**Protein content of anterior presomitic mesoderm from DAPT-entrained mouse embryo tail explants, first sampled phase (rows 1–300 of 7805)**

Tails of E10.5 mouse embryos were cultured in a microfluidic chip and given periodic pulses of DAPT, a gamma-secretase inhibitor that blocks Notch signalling. The pulses entrain and synchronise the segmentation clock across explants. Tissue was then collected at successive phases of one oscillation cycle and cut into posterior and anterior presomitic mesoderm and somites. This page covers the anterior presomitic mesoderm at the first sampled phase.

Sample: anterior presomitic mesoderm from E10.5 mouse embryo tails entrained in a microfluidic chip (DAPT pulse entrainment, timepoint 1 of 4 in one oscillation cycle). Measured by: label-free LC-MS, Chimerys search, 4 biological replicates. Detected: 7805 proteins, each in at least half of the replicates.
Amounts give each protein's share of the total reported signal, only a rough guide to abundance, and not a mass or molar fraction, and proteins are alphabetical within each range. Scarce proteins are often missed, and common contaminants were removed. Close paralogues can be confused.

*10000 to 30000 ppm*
Elongation factor 1-alpha (Eef1a1) [Q3TII3]; Histone H2B (H2bc14) [B2RTK3]; Histone H3.2 (H3c14) [A0A1W2P768]; Histone H2A (Hist2h2aa1) [B2RWH3]; Histone H4 (Hist2h4) [B2RTM0]; Heat shock protein HSP 90-beta (Hsp90ab1) [P11499]; Putative uncharacterized protein (Hspa8) [Q3TRH3]; Tubulin beta-5 chain (Tubb5) [P99024].

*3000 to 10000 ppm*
Putative uncharacterized protein (Actb) [Q3UAA9]; DEAD (Asp-Glu-Ala-Asp) box polypeptide 17, isoform CRA_a (Ddx17) [Q3U741]; Putative uncharacterized protein (Ddx5) [Q3V0Z8]; Putative uncharacterized protein (Eef2) [Q3UZ14]; Enolase 1, alpha non-neuron (EG433182) [Q5FW97]; Eukaryotic initiation factor 4A-I (Eif4a1) [P60843]; Filamin, alpha (Flna) [B7FAU9]; Putative uncharacterized protein (Fn1) [Q3UH17]; Glyceraldehyde-3-phosphate dehydrogenase (Gapdh) [P16858]; Nucleoside diphosphate kinase (Gm20390) [E9PZF0]; Histone cluster 1, H1c (H1f2) [Q5SZA3]; Globin e1 (Hba-x) [Q78PA4]; Hemoglobin subunit beta-H1 (Hbb-bh1) [P04444]; Globin b1 (Hbb-y) [Q9CR49]; Putative uncharacterized protein (Hnrnpa1) [Q3UK83]; Heterogeneous nuclear ribonucleoproteins A2/B1 (Hnrnpa2b1) [O88569]; Putative uncharacterized protein (Hnrnpa3) [Q3UZG3]; Putative uncharacterized protein (Hnrnpk) [Q3TL71]; Putative uncharacterized protein (Hnrnpm) [Q3TW40]; Putative uncharacterized protein (Hnrnpu) [Q8C290]; Heat shock protein 90, alpha (Cytosolic), class A member 1 (Hsp90aa1) [Q80Y52]; Putative uncharacterized protein (Hsp90b1) [Q3UBU0]; Endoplasmic reticulum chaperone BiP (Hspa5) [P20029]; 60 kDa heat shock protein, mitochondrial (Hspd1) [P63038].
L-lactate dehydrogenase (Ldha) [Q3TCI7]; Myosin-9 (Myh9) [Q8VDD5]; Putative uncharacterized protein (Ncl) [Q3TT41]; Nucleophosmin (Npm1) [Q5SQB7]; Protein disulfide-isomerase A3 (Pdia3) [P27773]; Phosphoglycerate kinase 1 (Pgk1) [P09411]; Pyruvate kinase PKM (Pkm) [P52480]; Peptidyl-prolyl cis-trans isomerase A (Ppia) [P17742]; Peroxiredoxin-1 (Prdx1) [P35700]; Putative uncharacterized protein (Ptma) [Q3U6E4]; Globin domain-containing protein (Q9CY06); Small ribosomal subunit protein eS1 (Rps3a) [P97351]; Tubulin alpha chain (Tuba1c) [Q3TIZ0]; Transitional endoplasmic reticulum ATPase (Vcp) [Q01853]; Putative uncharacterized protein (Vim) [Q3TFD9]; Putative uncharacterized protein (Ywhae) [Q5SS40].

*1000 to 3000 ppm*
Actinin alpha 4 (Actn4) [Q3ULT2]; Adenosylhomocysteinase (Ahcy) [Q3TF14]; Albumin 1 (Alb) [Q546G4]; Fructose-bisphosphate aldolase (Aldoa) [A6ZI44]; ATP synthase F(1) complex subunit alpha, mitochondrial (Atp5f1a) [Q03265]; ATP synthase F(1) complex catalytic subunit beta, mitochondrial (Atp5f1b) [P56480]; Calreticulin (Calr) [P14211]; Chaperonin subunit 2 (Beta), isoform CRA_a (Cct2) [Q542X7]; T-complex protein 1 subunit gamma (Cct3) [E9Q133]; T-complex protein 1 subunit delta (Cct4) [P80315]; T-complex protein 1 subunit epsilon (Cct5) [P80316]; Putative uncharacterized protein (Cct6a) [Q3TI62]; Putative uncharacterized protein (Cct7) [Q3THH8]; MKIAA0002 protein (Cct8) [Q6A0F1]; Cofilin-1 (Cfl1) [F8WGL3]; Uncharacterized protein (Ddx39b) [A0A1S6GWH2]; Putative uncharacterized protein (Ddx3x) [Q3TQX5]; ATP-dependent RNA helicase A (Dhx9) [A0A087WPL5]; DnaJ homolog subfamily C member 10 (Dnajc10) [Q9DC23]; Dihydropyrimidinase-related protein 2 (Dpysl2) [O08553]; Cytoplasmic dynein 1 heavy chain 1 (Dync1h1) [Q9JHU4]; Elongation factor 1-gamma (Eef1g) [Q9D8N0]; Putative uncharacterized protein (Eftud2) [Q3TMY8]; Eukaryotic translation initiation factor 3 subunit A (Eif3a) [P23116]; Bifunctional glutamate/proline--tRNA ligase (Eprs1) [Q8CGC7]; Fatty acid synthase (Fasn) [P19096]; Peptidyl-prolyl cis-trans isomerase FKBP4 (Fkbp4) [P30416]; Fascin (Fscn1) [Q61553]; Rab GDP dissociation inhibitor (Gdi2) [Q3UPA3].
Aspartate aminotransferase, mitochondrial (Got2) [P05202]; High mobility group box 1 (Hmgb1) [Q497Z6]; High mobility group protein B2 (Hmgb2) [P30681]; Heterogeneous nuclear ribonucleoprotein A/B (Hnrnpab) [Q99020]; Putative uncharacterized protein (Hnrnpc) [Q3U6P5]; Heterogeneous nuclear ribonucleoprotein F (Hnrnpf) [Q9Z2X1]; Heterogeneous nuclear ribonucleoprotein H (Hnrnph1) [Q8C2Q7]; Heterogeneous nuclear ribonucleoprotein L (Hnrnpl) [G5E924]; MKIAA4025 protein (Hspa4) [Q571M2]; Stress-70 protein, mitochondrial (Hspa9) [P38647]; 10 kDa heat shock protein, mitochondrial (Hspe1) [Q64433]; Insulin-like growth factor 2 mRNA-binding protein 1 (Igf2bp1) [O88477]; Insulin-like growth factor-binding protein 3 (Igfbp3) [P47878]; Lamin-B1 (Lmnb1) [P14733]; MCG121979, isoform CRA_c (Matr3) [Q6ZQ61]; Muscleblind-like protein 1 (Mbnl1) [A0A0A6YVV8]; DNA replication licensing factor MCM3 (Mcm3) [P25206]; Malate dehydrogenase, mitochondrial (Mdh2) [P08249]; MKIAA0034 protein (mKIAA0034) [Q80U89]; Small ribosomal subunit protein mS25 (Mrps25) [Q9D125]; Myosin-10 (Myh10) [Q3UH59]; Nuclear autoantigenic sperm protein (Nasp) [B1AU75]; Putative uncharacterized protein (Nono) [Q3TF40]; Protein disulfide-isomerase (P4hb) [Q3TIM0]; Proliferation-associated 2G4 (Pa2g4) [Q3TGU7]; Polyadenylate-binding protein 1 (Pabpc1) [P29341]; Poly(rC)-binding protein 1 (Pcbp1) [P60335]; Proliferating cell nuclear antigen (Pcna) [P17918]; Protein disulfide-isomerase A4 (Pdia4) [A0A0R4J0Z1].
Profilin-1 (Pfn1) [P62962]; Phosphoglycerate mutase (Pgam1) [Q3U7Z6]; Peroxiredoxin-2 (Prdx2) [Q61171]; Ptms protein (Ptms) [Q66JR8]; Uncharacterized protein (Q3THJ6); Small ribosomal subunit protein RACK1 (Rack1) [P68040]; GTP-binding nuclear protein Ran (Ran) [P62827]; RNA binding motif protein, X-linked-like-1 (Rbmxl1) [Q91VM5]; Large ribosomal subunit protein uL1 (Rpl10a) [P53026]; MCG18564, isoform CRA_a (Rpl12) [Q5BLK0]; Large ribosomal subunit protein eL13 (Rpl13) [P47963]; Putative uncharacterized protein (Rpl14) [Q9CWK0]; Large ribosomal subunit protein uL22 (Rpl17) [Q9CPR4]; Large ribosomal subunit protein eL20 (Rpl18a) [P62717]; Uncharacterized protein (Rpl23a-ps3) [A0A140T8M7]; Large ribosomal subunit protein uL24 (Rpl26) [P61255]; 60S ribosomal protein L27 (Rpl27) [Q5BLJ9]; Large ribosomal subunit protein eL28 (Rpl28) [Q5M9J8]; Large ribosomal subunit protein uL3 (Rpl3) [P27659]; Large ribosomal subunit protein eL30 (Rpl30) [Q58DZ3]; Large ribosomal subunit protein eL32 (Rpl32) [P62911]; Large ribosomal subunit protein uL4 (Rpl4) [Q9D8E6]; Putative uncharacterized protein (Rpl5) [Q3TKR5]; Large ribosomal subunit protein eL6 (Rpl6) [P47911]; Putative uncharacterized protein (Rpl7) [Q3UBI6]; Rpl7a protein (Rpl7a) [Q80UT7]; Large ribosomal subunit protein uL2 (Rpl8) [P62918]; 60S acidic ribosomal protein P0 (Rplp0) [Q5M8R8]; Putative uncharacterized protein (Rps11) [Q9DB79].
40S ribosomal protein S12 (Rps12) [F7AEH4]; Small ribosomal subunit protein uS15 (Rps13) [P62301]; Ribosomal protein S14 (rps14) [O70569]; Small ribosomal subunit protein uS8 (Rps15a) [P62245]; Small ribosomal subunit protein uS9 (Rps16) [P14131]; Small ribosomal subunit protein uS13 (Rps18-ps6) [F6YVP7]; Rps19 protein (Rps19) [Q5M9P3]; Putative uncharacterized protein (Rps2) [Q3TL20]; Small ribosomal subunit protein uS10 (Rps20) [Q5BLK2]; Ubiquitin-ribosomal protein eS31 fusion protein (Rps27a) [Q642L7]; Putative uncharacterized protein (Rps3) [Q5YLW3]; 40S ribosomal protein S4 (Rps4x) [Q545X8]; Small ribosomal subunit protein uS7 (Rps5) [P97461]; Putative uncharacterized protein (Rps7) [Q4FZE6]; 40S ribosomal protein S8 (Rps8) [Q497E9]; Small ribosomal subunit protein uS4 (Rps9) [Q6ZWN5]; Laminin receptor (Rpsa) [B2CY77]; SERPINE1 mRNA-binding protein 1 (Serbp1) [Q9CY58]; Serpin H1 (Serpinh1) [P19324]; Splicing factor, proline- and glutamine-rich (Sfpq) [Q8VIJ6]; ADP/ATP translocase 1 (Slc25a4) [P48962]; U5 small nuclear ribonucleoprotein 200 kDa helicase (Snrnp200) [Q6P4T2]; Superoxide dismutase [Cu-Zn] (Sod1) [P08228]; Stress-induced-phosphoprotein 1 (Stip1) [Q60864]; T-complex protein 1 subunit alpha (Tcp1) [P11983]; Transketolase (Tkt) [P40142]; Triosephosphate isomerase (Tpi1) [P17751]; Putative uncharacterized protein (Tpm1) [Q8BSH3]; Putative uncharacterized protein (Tpm3) [Q58E70].
Putative uncharacterized protein (Trap1) [Q3TK29]; Transcription intermediary factor 1-beta (Trim28) [Q62318]; Putative uncharacterized protein (Tsc2) [Q3UHB2]; Uncharacterized protein (Uba1) [A0A1S6GWH5]; Protein unc-45 homolog A (Unc45a) [Q99KD5]; 14-3-3 protein zeta/delta (Ywhaz) [P63101].

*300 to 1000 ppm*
ATP-citrate synthase (Acly) [Q91V92]; Alpha-actinin-1 (Actn1) [Q7TPR4]; Aldo-keto reductase family 1 member B1 (Akr1b1) [P45376]; Acidic leucine-rich nuclear phosphoprotein 32 family member A (Anp32a) [O35381]; Rho GDP-dissociation inhibitor 1 (Arhgdia) [Q99PT1]; Bifunctional purine biosynthesis protein ATIC (Atic) [Q9CWJ9]; Multifunctional protein CAD (Cad) [B2RQC6]; Cullin-associated NEDD8-dissociated protein 1 (Cand1) [Q6ZQ38]; Calnexin, isoform CRA_a (Canx) [Q5SUC3]; Cbx3 protein (Cbx3) [Q9DCC5].
Chromodomain-helicase-DNA-binding protein 4 (Chd4) [E9QAS4]; Citrate synthase, mitochondrial (Cs) [Q9CZU6]; Aspartate--tRNA ligase, cytoplasmic (Dars) [Q3TF87]; DNA damage-binding protein 1 (Ddb1) [Q3U1J4]; Nucleolar RNA helicase 2 (Ddx21) [Q9JIK5]; Putative uncharacterized protein (Dhx15) [Q3TFE5]; Elongation factor 1-beta (Eef1b) [O70251]; Elongation factor 1-delta (Eef1d) [A0A0R4J1E2]; Eukaryotic translation initiation factor 2 subunit 1 (Eif2s1) [Q6ZWX6]; Eukaryotic translation initiation factor 2, subunit 3, structural gene X-linked (Eif2s3x) [Q3TML6].
Eukaryotic translation initiation factor 3 subunit B (Eif3b) [Q8CIJ3]; Beta-enolase (Eno3) [P21550]; Erythrocyte protein band 4.1-like 2 (Epb41l2) [B6ZHD0]; Filamin-B (Flnb) [Q80X90]; Far upstream element-binding protein 1 (Fubp1) [A0A0G2JGW9]; Alpha glucosidase 2 alpha neutral subunit (Ganab) [A1A4T2]; Gem-associated protein 5 (Gemin5) [E9PUU4]; Ribosomal protein L15 (Gm10020) [E9QAZ2]; Glucose-6-phosphate isomerase (Gpi) [P06745]; Histone H1.1 (H1-1) [P43275].
Histone H1.5 (H1-5) [P43276]; Heterogeneous nuclear ribonucleoprotein D, isoform CRA_a (Hnrnpd) [G3X9W0]; Heterogeneous nuclear ribonucleoprotein Q (Hnrnpr) [Q3U8W9]; Basement membrane-specific heparan sulfate proteoglycan core protein (Hspg2) [E9PZ16]; Heat shock protein 105 kDa (Hsph1) [Q61699]; Hypoxia up-regulated protein 1 (Hyou1) [Q9JKR6]; Isocitrate dehydrogenase [NADP], mitochondrial (Idh2) [P54071]; Insulin-like growth factor 2 mRNA-binding protein 3 (Igf2bp3) [Q9CPN8]; Insulin-like growth factor 2 receptor (Igf2r) [B7ZWC4]; Inosine-5'-monophosphate dehydrogenase 2 (Impdh2) [P24547].
Importin-5 (Ipo5) [Q8BKC5]; Far upstream element-binding protein 2 (Khsrp) [Q3U0V1]; Importin subunit beta-1 (Kpnb1) [P70168]; Keratin, type I cytoskeletal 19 (Krt19) [P19001]; Leucine-rich PPR motif-containing protein, mitochondrial (Lrpprc) [Q6PB66]; Maged2 protein (Maged2) [Q9ER67]; DNA helicase (Mcm2) [Q3UJN1]; DNA helicase (Mcm4) [Q542F4]; DNA replication licensing factor MCM5 (Mcm5) [P49718]; DNA helicase (Mcm6) [Q542I2].
DNA helicase (Mcm7) [Q3UDI8]; Malate dehydrogenase, cytoplasmic (Mdh1) [P14152]; Macrophage migration inhibitory factor (Mif) [P34884]; Proliferation marker protein Ki-67 (Mki67) [E9PVX6]; Moesin (Msn) [P26041]; C-1-tetrahydrofolate synthase, cytoplasmic (Mthfd1) [Q922D8]; MYB binding protein (P160) 1a, isoform CRA_b (Mybbp1a) [Q3U2W2]; Myosin light polypeptide 6 (Myl6) [Q60605]; Nucleosome assembly protein 1-like 1 (Nap1l1) [E9PW66]; E3 ubiquitin-protein ligase (Nedd4) [B2RSC8].
Nucleolar protein 56 (Nop56) [Q9D6Z1]; Nuclear mitotic apparatus protein 1 (Numa1) [E9Q7G0]; Polyadenylate-binding protein (Pabpc4) [Q6PHQ9]; Poly [ADP-ribose] polymerase (Parp1) [Q921K2]; Putative uncharacterized protein (Pdia6) [Q3TJL8]; Prohibitin 1 (Phb1) [P67778]; Prohibitin 2 (Phb2) [Q3V235]; Presequence protease, mitochondrial (Pitrm1) [Q8K411]; Peptidyl-prolyl cis-trans isomerase (Ppib) [Q9DCY1]; Serine/threonine-protein phosphatase 2A 65 kDa regulatory subunit A alpha isoform (Ppp2r1a) [Q76MZ3].
Serine/threonine-protein phosphatase (Ppp3cb) [G3X8U7]; Protein arginine N-methyltransferase 1 (Prmt1) [Q9JIF0]; Pre-mRNA-processing-splicing factor 8 (Prpf8) [Q99PV0]; PC4 and SFRS1-interacting protein (Psip1) [Q99JF8]; Proteasome subunit alpha type-1 (Psma1) [Q9R1P4]; Proteasome subunit alpha type-6 (Psma6) [Q9QUM9]; Polypyrimidine tract binding protein 1 (Ptbp1) [Q5RJV5]; Inactive tyrosine-protein kinase 7 (Ptk7) [Q8BKG3]; Ran-specific GTPase-activating protein (Ranbp1) [P34022]; E3 SUMO-protein ligase RanBP2 (Ranbp2) [Q9ERU9].
Histone-binding protein RBBP7 (Rbbp7) [Q60973]; Protein RCC2 (Rcc2) [Q8BK67]; MCG132477, isoform CRA_a (Rpl18) [Q58EW0]; Large ribosomal subunit protein uL14 (Rpl23) [P62830]; Putative uncharacterized protein (Rpl24) [Q3UW40]; Large ribosomal subunit protein eL29 (Rpl29) [P47915]; Large ribosomal subunit protein eL34 (Rpl34) [Q9D1R9]; Large ribosomal subunit protein uL29 (Rpl35) [Q6ZWV7]; Large ribosomal subunit protein eL33 (Rpl35a) [Q6ZWX1]; MCG112980, isoform CRA_a (Rpl37a) [Q4VAF2].
MCG10266, isoform CRA_a (Rpl9) [Q5EBQ6]; Large ribosomal subunit protein P2 (Rplp2) [P99027]; Small ribosomal subunit protein eS10 (Rps10) [Q5M9K7]; Putative uncharacterized protein (Rps17) [Q8BT90]; Putative uncharacterized protein (Rps23) [Q9CZI5]; Small ribosomal subunit protein eS27 (Rps27) [Q6ZWU9]; 40S ribosomal protein S6 (Rps6) [Q5BLK1]; Succinate dehydrogenase [ubiquinone] flavoprotein subunit, mitochondrial (Sdha) [Q8K2B3]; Protein SET (Set) [Q9EQU5]; Splicing factor 3b, subunit 3 (Sf3b3) [B2RSV4].
Serine hydroxymethyltransferase, mitochondrial (Shmt2) [Q9CZN7]; Long-chain fatty acid transport protein 3 (Slc27a3) [G3X8Y7]; SWI/SNF-related matrix-associated actin-dependent regulator of chromatin subfamily A member 5 (Smarca5) [Q91ZW3]; SWI/SNF complex subunit SMARCC1 (Smarcc1) [P97496]; Structural maintenance of chromosomes protein 1A (Smc1a) [Q9CU62]; Putative uncharacterized protein (Snd1) [Q3TW51]; Small nuclear ribonucleoprotein-associated protein B (Snrpb) [P27048]; Spectrin alpha chain, non-erythrocytic 1 (Sptan1) [P16546]; Serine/arginine repetitive matrix protein 2 (Srrm2) [Q8BTI8]; Serine/arginine-rich-splicing factor 1 (Srsf1) [H7BX95].
Serine/arginine-rich splicing factor 2 (Srsf2) [Q62093]; Serine/arginine-rich splicing factor 3 (Srsf3) [P84104]; Lupus La protein homolog (Ssb) [P32067]; Double-stranded RNA-binding protein Staufen homolog 2 (Stau2) [Q8CJ67]; Syntaxin-binding protein 4 (Stxbp4) [Q9WV89]; Suppressor of Ty 16 (Supt16) [G3X956]; TAR DNA-binding protein 43 (Tardbp) [Q921F2]; Talin-1 (Tln1) [P26039]; DNA topoisomerase 1 (Top1) [Q04750]; DNA topoisomerase 2-beta (Top2b) [Q64511].
Tropomyosin alpha-4 chain (Tpm4) [Q6IRU2]; Nucleoprotein TPR (Tpr) [F6ZDS4]; Elongation factor Tu, mitochondrial (Tufm) [Q8BFR5]; Thioredoxin (Txn) [P10639]; Uveal autoantigen with coiled-coil domains and ankyrin repeats (Uaca) [A0A0R4J0S7]; Valyl-tRNA synthetase 2, isoform CRA_b (Vars) [Q790I0]; Versican core protein (Vcan) [E9PYH0]; Non-selective voltage-gated ion channel VDAC1 (Vdac1) [Q60932]; 14-3-3 protein beta/alpha (Ywhab) [Q9CQV8]; 14-3-3 protein theta (Ywhaq) [F6VW30].

Histones, chaperones, translation factors and glycolytic enzymes dominate the top, along with embryonic globins from blood retained in the explants. Fibronectin is also prominent, consistent with the extracellular matrix that surrounds the presomitic mesoderm.